# Transcriptional regulator GadE (gadE), Escherichia coli

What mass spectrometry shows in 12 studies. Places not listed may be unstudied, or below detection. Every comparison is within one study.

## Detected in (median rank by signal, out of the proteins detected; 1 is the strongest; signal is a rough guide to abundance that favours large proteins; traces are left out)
- biofilm; rank 1300 of 2500 (1 study)
- cultured cells; rank 1400 of 2100 (7 studies, 340 to 1600)
- cultured cells (Escherichia coli with Escherichia phage hildybeyeler); rank 1600 of 2400 (1 study)

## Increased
- lon E240K suppressor vs rnpA49 parent, both at 30 C — Escherichia coli K-12 MG1655 cultures — 2.5× (n=2)

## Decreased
- editing-deficient IleRS vs wild-type IleRS, both with clpB deletion and valine added — Escherichia coli K-12 cells — quantified only in wt Val (n=4)
- editing-deficient IleRS vs wild-type IleRS, both with clpB deletion and norvaline added — Escherichia coli K-12 cells — quantified only in wt Nva (n=4)
- valine added vs no addition, editing-deficient IleRS — Escherichia coli K-12 cells — quantified only in ed blank (n=4)
- norvaline added vs no addition, editing-deficient IleRS — Escherichia coli K-12 cells — quantified only in ed blank (n=4)
- aerobic vs anaerobic growth, wild type — Escherichia coli K-12 MG1655 cells grown in MOPS glucose minimal medium — 2.8× (n=3)
- 5x rnpA49 amplification vs rnpA49 parent, both at 40 C — Escherichia coli K-12 MG1655 cultures — 1.5× (n=2)
- K4M* strain vs K4e parental strain — engineered formatotrophic Escherichia coli K4 strains — 35× (n=3)
- evolved K4Me1 vs K4e parental strain — engineered formatotrophic Escherichia coli K4 strains — quantified only in K4e parent (n=3)
- evolved K4Me2 vs K4e parental strain — engineered formatotrophic Escherichia coli K4 strains — quantified only in K4e parent (n=3)
- tolC ybjP double deletion vs wild type, stationary phase — Escherichia coli BW25113 cells grown in Mueller Hinton broth, stationary phase — 2.1× (n=3)

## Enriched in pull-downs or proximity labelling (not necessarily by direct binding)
- RpoB-SPA pull-down vs untagged K12 mock pull-down — anti-FLAG pull-downs from Escherichia coli K12 lysate with TEV elution — 9.5× (n=3, technical repeats)

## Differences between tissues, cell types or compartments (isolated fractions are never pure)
- Tris/SDS-soluble fraction vs Tris-soluble fraction — Escherichia coli K-12 MG1655 cells grown in LB to early stationary phase — quantified only in SDS-soluble (n=3)